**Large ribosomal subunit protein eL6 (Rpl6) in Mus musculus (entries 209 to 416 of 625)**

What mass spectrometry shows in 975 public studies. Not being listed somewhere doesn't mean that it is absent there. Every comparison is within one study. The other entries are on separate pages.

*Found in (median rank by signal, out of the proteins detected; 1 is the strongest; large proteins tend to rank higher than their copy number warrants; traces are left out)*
bone marrow stromal cells — rank 110 of 800 (1 study)
pericytes — rank 270 of 5000 (1 study)
dorsal root ganglion macrophages — rank 170 of 1900 (1 study)
subcutaneous white adipose tissue — rank 300 of 6100 (3 studies, 180 to 430)
ear dermis — rank 170 of 2000 (1 study)
colon epithelial cells — rank 270 of 4700 (5 studies, 71 to 500)
dentate gyrus granule cell layer — rank 250 of 3700 (1 study)
alveolar type 2 cells — rank 250 of 3700 (1 study)
intestinal villus — rank 130 of 1000 (1 study)
liver — rank 280 of 4500 (96 studies, middle half 210 to 480)
nucleus pulposus — rank 270 of 4300 (1 study)
colon tuft cells — rank 120 of 830 (1 study)
PMJ2-R cells — rank 82 of 370 (1 study)
pelvis — rank 340 of 6100 (1 study)
kidney (Mus musculus with Mouse kidney parvovirus) — rank 200 of 2100 (1 study)
ileum — rank 170 of 1600 (3 studies, 72 to 690)
late 1-cell embryo — rank 320 of 5200 (2 studies, 240 to 390)
cortical astrocytes — rank 270 of 3900 (2 studies, 230 to 320)
primary hepatocytes — rank 310 of 4900 (2 studies, 130 to 490)
Purkinje cells — rank 230 of 2600 (1 study)
forearm bone — rank 370 of 6400 (1 study)
mini-oocytes — rank 360 of 6000 (1 study)
lung — rank 340 of 5000 (22 studies, middle half 240 to 570)
skin — rank 250 of 2600 (4 studies, 120 to 360)
periodontal ligament — rank 110 of 500 (1 study)
left atrium — rank 360 of 5300 (2 studies, 320 to 400)
pre-B cells — rank 270 of 3000 (2 studies, 64 to 480)
Hoxb8-derived neutrophils — rank 320 of 3900 (1 study)
cornea — rank 160 of 1000 (2 studies, 140 to 180)
right atrium — rank 380 of 5500 (2 studies, 300 to 450)
brain endothelial cells — rank 310 of 3700 (6 studies, 170 to 580)
cornea (Mus musculus with Homo sapiens) — rank 150 of 830 (1 study)
kidney — rank 360 of 4800 (28 studies, middle half 270 to 740)
testis — rank 360 of 4800 (10 studies, middle half 210 to 650)
muscle-tendon junction — rank 300 of 3400 (1 study)
lung endothelial cells — rank 160 of 900 (1 study)
trachea — rank 190 of 1300 (1 study)
hepatocytes — rank 330 of 3900 (5 studies, 84 to 1400)
extensor digitorum longus muscle — rank 310 of 3400 (2 studies, 290 to 330)
cultured hippocampal neurons — rank 360 of 4400 (1 study)
left ventricle — rank 370 of 4700 (6 studies, 300 to 760)
skeletal muscle fibers — rank 210 of 1500 (3 studies, 190 to 1200)
bone marrow-derived macrophages (Mus musculus with Mycobacterium avium) — rank 260 of 2100 (1 study)
intestinal juice — rank 100 of 360 (1 study)
pulmonary artery smooth muscle cells — rank 260 of 2200 (1 study)
MII oocytes — rank 410 of 5200 (3 studies, 280 to 640)
cortical GFP-negative cells — rank 360 of 3900 (2 studies, 350 to 370)
muscle — rank 340 of 3500 (3 studies, 240 to 430)
femur — rank 450 of 6200 (1 study)
late 2-cell embryo — rank 420 of 5200 (2 studies, 340 to 510)
thoracic aorta — rank 390 of 4400 (2 studies, 340 to 440)
right ventricle — rank 410 of 4800 (4 studies, 310 to 660)
TtT/GF cells — rank 260 of 2000 (1 study)
embryo head — rank 510 of 7400 (1 study)
tear fluid — rank 220 of 1300 (2 studies, 150 to 280)
embryonic heart ventricle — rank 140 of 500 (1 study)
spleen T cells — rank 360 of 3300 (1 study)
cerebellum — rank 390 of 3500 (12 studies, middle half 220 to 460)
pancreatic beta cells — rank 350 of 2700 (2 studies, 140 to 550)
lens fiber cells — rank 320 of 2300 (1 study)
skeletal muscle endothelial cells — rank 190 of 810 (1 study)
saliva — rank 350 of 2700 (1 study)
forebrain — rank 460 of 4700 (2 studies, 360 to 580)
activated splenocytes — rank 490 of 5000 (1 study)
retina — rank 380 of 3000 (16 studies, middle half 320 to 490)
hippocampal slice culture — rank 290 of 1800 (1 study)
suprachiasmatic nucleus — rank 270 of 1500 (1 study)
skeletal muscle — rank 400 of 3200 (16 studies, middle half 280 to 490)
brown adipose tissue — rank 430 of 3800 (12 studies, middle half 340 to 500)
podocytes — rank 520 of 5500 (2 studies, 180 to 870)
8-cell embryo — rank 350 of 2400 (3 studies, 180 to 760)
morula — rank 350 of 2400 (4 studies, 130 to 940)
liver endothelial cells — rank 460 of 4100 (1 study)
tendon — rank 350 of 2300 (3 studies, 72 to 600)
oocytes and preimplantation embryos — rank 380 of 2600 (1 study)
olfactory bulb — rank 450 of 3600 (3 studies, 360 to 2000)
ovary — rank 620 of 6900 (2 studies, 280 to 970)
epididymal white adipose tissue — rank 520 of 4800 (5 studies, 200 to 1100)
soleus muscle — rank 450 of 3500 (8 studies, middle half 350 to 940)
heart endothelial cells — rank 230 of 820 (1 study)
urinary catheter (Mus musculus with Enterococcus faecalis) — rank 92 of 140 (1 study)
dendritic cells — rank 190 of 560 (1 study)
dentate gyrus — rank 500 of 3800 (2 studies, 300 to 690)
heart left ventricle — rank 440 of 2900 (7 studies, 240 to 860)
sperm — rank 540 of 4200 (3 studies, 510 to 650)
oocytes — rank 370 of 2000 (8 studies, middle half 280 to 440)
spinal cord — rank 470 of 3300 (6 studies, 290 to 650)
striatum — rank 590 of 4900 (10 studies, middle half 490 to 980)
triceps brachii muscle — rank 380 of 2000 (1 study)
flexor digitorum brevis muscle — rank 340 of 1700 (1 study)
cortico-hippocampal neurons — rank 520 of 3800 (1 study)
hypothalamus — rank 530 of 3900 (9 studies, middle half 500 to 740)
lung neutrophils — rank 550 of 4000 (2 studies, 420 to 680)
heart — rank 510 of 3400 (37 studies, middle half 390 to 720)
visceral adipose tissue — rank 700 of 6300 (2 studies, 600 to 800)
round spermatids — rank 690 of 6100 (2 studies, 430 to 950)
intestinal smooth muscle — rank 270 of 960 (1 study)
prefrontal cortex — rank 660 of 5600 (4 studies, 400 to 1400)
ML-1 cells — rank 740 of 7000 (1 study)
motor cortex — rank 400 of 2100 (1 study)
humerus — rank 140 of 240 (1 study)
intestine — rank 690 of 6000 (4 studies, 280 to 750)
cortical neurons (Mus musculus with West Nile virus) — rank 620 of 4800 (1 study)
lacrimal gland — rank 350 of 1500 (1 study)
brainstem — rank 650 of 5000 (2 studies, 240 to 1100)
aorta — rank 550 of 3600 (5 studies, 320 to 760)
full-grown oocytes — rank 520 of 3200 (2 studies, 330 to 720)
gonadal white adipose tissue — rank 300 of 1000 (1 study)
diaphragm — rank 730 of 6100 (1 study)
brain — rank 630 of 4400 (47 studies, middle half 430 to 1000)
cardiomyocytes — rank 410 of 1800 (3 studies, 310 to 580)
circle of Willis — rank 610 of 4000 (1 study)
intestinal dendritic cells — rank 230 of 580 (1 study)
frontal cortex — rank 640 of 4200 (3 studies, 460 to 710)
blood myeloid cells — rank 780 of 6000 (1 study)
cerebral cortex — rank 670 of 4400 (16 studies, middle half 470 to 930)
mixed forebrain culture — rank 590 of 3300 (1 study)
bone marrow myeloid cells — rank 180 of 300 (1 study)
thalamus — rank 1000 of 8800 (1 study)
astrocytes — rank 900 of 6800 (2 studies, 640 to 1200)
hippocampus — rank 700 of 4100 (46 studies, middle half 490 to 940)
quadriceps muscle — rank 610 of 3100 (3 studies, 310 to 780)
cortex — rank 640 of 3400 (2 studies, 610 to 670)
germinal vesicle oocytes — rank 680 of 3800 (2 studies, 580 to 780)
gastrocnemius muscle — rank 620 of 3100 (6 studies, 320 to 1100)
tibialis anterior muscle — rank 500 of 1900 (4 studies, 260 to 680)
myeloid-derived suppressor cells — rank 210 of 340 (1 study)
sciatic nerve — rank 870 of 5500 (6 studies, 450 to 1900)
aortic arch — rank 560 of 1900 (2 studies, 510 to 610)
Renca cells — rank 390 of 920 (1 study)
small mesenteric artery — rank 420 of 1100 (1 study)
subcutaneous adipose tissue — rank 1000 of 6200 (2 studies)
hepatocellular carcinoma tumor — rank 440 of 1100 (1 study)
4-cell embryo — rank 600 of 2000 (3 studies, 340 to 750)
liver sinusoidal endothelial cells — rank 1100 of 6500 (1 study)
middle cerebral artery — rank 460 of 1100 (1 study)
1-cell embryo — rank 640 of 2000 (2 studies, 490 to 790)
heart infarct border zone — rank 800 of 2900 (1 study)
nucleus accumbens — rank 900 of 3600 (2 studies, 710 to 1100)
2-cell embryo — rank 720 of 2200 (1 study)
ventral tegmental area — rank 900 of 3200 (1 study)
synovial fluid — rank 710 of 2000 (1 study)
metaphase II oocytes — rank 650 of 1600 (1 study)
hippocampal graft (Homo sapiens with Mus musculus) — rank 1500 of 7600 (1 study)
superior mesenteric artery — rank 850 of 2400 (1 study)
cerebrospinal fluid — rank 910 of 2800 (1 study)
monocytic MDSCs — rank 770 of 1900 (1 study)
aortic root — rank 950 of 2400 (1 study)
cochlea — rank 700 of 1300 (1 study)
activated T cells — rank 1000 of 2300 (1 study)
skin fibroblasts — rank 1700 of 5400 (1 study)
pancreatic ductal adenocarcinoma xenograft (Homo sapiens with Mus musculus) — rank 1300 of 2800 (1 study)
medial prefrontal cortex — rank 1300 of 2400 (1 study)
lung fibroblasts — rank 2200 of 7100 (1 study)
peripheral nerve — rank 1400 of 2900 (1 study)
rectus femoris muscle — rank 1400 of 2700 (1 study)
cerebral microvessels — rank 1400 of 2300 (1 study)
urine — rank 1300 of 2000 (1 study)
mammary xenograft tumor (Homo sapiens with Mus musculus) — rank 4300 of 8100 (1 study)

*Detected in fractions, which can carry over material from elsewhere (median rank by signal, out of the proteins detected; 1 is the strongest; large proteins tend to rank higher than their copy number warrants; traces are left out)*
neocortex, polysomes — rank 5 of 2000 (1 study)
neocortex, 80S ribosomes — rank 11 of 2200 (1 study)
forebrain, ribosome-enriched fraction — rank 6 of 400 (1 study)
embryonic tissues, ribosomes — rank 8 of 570 (1 study)
kidney, ribosomes — rank 6 of 310 (1 study)
leptotene/zygotene spermatocytes, chromatin — rank 15 of 1700 (1 study)
liver, ribosomes — rank 7 of 280 (1 study)
pluripotent stem cells, chromatin — rank 33 of 5600 (1 study)
Engelbreth-Holm-Swarm sarcoma, extracellular matrix — rank 20 of 1600 (1 study)
B16-F10 cells, protein aggregates — rank 20 of 1400 (1 study)
stem cells, chromatin — rank 37 of 4300 (1 study)
brain, ribosomes — rank 11 of 340 (1 study)
bone marrow, cytoplasm — rank 54 of 7300 (1 study)
thymus, ribosomes — rank 10 of 230 (1 study)
embryonic stem cells, mitotic chromosomes — rank 37 of 3100 (1 study)
brain, extracellular vesicles — rank 33 of 2300 (2 studies, 31 to 35)
mesothelial cells, membranes — rank 61 of 6000 (1 study)
frontal cortex, synaptosomes — rank 49 of 3000 (1 study)
embryonic stem cells, acid-extracted histones — rank 24 of 720 (2 studies, 7 to 42)
adipocytes, extracellular vesicles — rank 40 of 1800 (1 study)
macrophages, ribosomes — rank 38 of 1400 (1 study)
pachytene/diplotene/diakinesis spermatocytes, chromatin — rank 48 of 2000 (1 study)
MH-S cells, extracellular vesicles — rank 70 of 4300 (1 study)
iKras PDAC cells, RNA-bound proteins (OOPS interface) — rank 53 of 2200 (1 study)
brain microvessels, microvascular fragments — rank 110 of 9100 (1 study)
small intestinal epithelial cells, cytosol — rank 87 of 4900 (1 study)
splenic dendritic cells, intracellular compartment — rank 48 of 1500 (1 study)
mesothelial cells, cytosol — rank 84 of 4200 (1 study)
hepatic stellate cells, cytosol — rank 74 of 3100 (1 study)
C2C12 cells, cytoplasm — rank 110 of 6900 (1 study)
cancer-associated fibroblasts, culture medium — rank 78 of 3400 (1 study)
RAW264.7 cells, exosomes — rank 38 of 790 (1 study)
embryonic stem cells, ribosome-associated proteins — rank 37 of 730 (1 study)
GT1-7 cells, light organelle pellet — rank 82 of 3500 (1 study)
small intestinal epithelial cells, membranes — rank 110 of 6400 (1 study)
embryonic stem cells, cytosol — rank 83 of 3300 (1 study)
J774 macrophages, light membranes — rank 83 of 3100 (1 study)
iKras PDAC cells, OOPS organic phase — rank 78 of 2600 (1 study)
bone marrow, membranes — rank 150 of 8500 (1 study)
hepatic stellate cells, membranes — rank 100 of 3900 (1 study)
placenta, extracellular vesicles — rank 62 of 1200 (1 study)
GT1-7 cells, mitochondria — rank 110 of 3400 (1 study)
embryonic stem cells, ribosome pellet — rank 50 of 730 (1 study)
RAW264.7 osteoclast-like cells, extracellular vesicles — rank 47 of 610 (1 study)
Matrigel, extracellular matrix — rank 43 of 460 (1 study)
4T1 cells, small extracellular vesicles — rank 110 of 3300 (2 studies, 76 to 150)
pancreas, extracellular matrix-enriched fraction — rank 73 of 1200 (1 study)
embryonic stem cells, nucleus — rank 140 of 4200 (3 studies, 37 to 350)
brain, RNA-bound proteins (XRNAX) — rank 56 of 670 (1 study)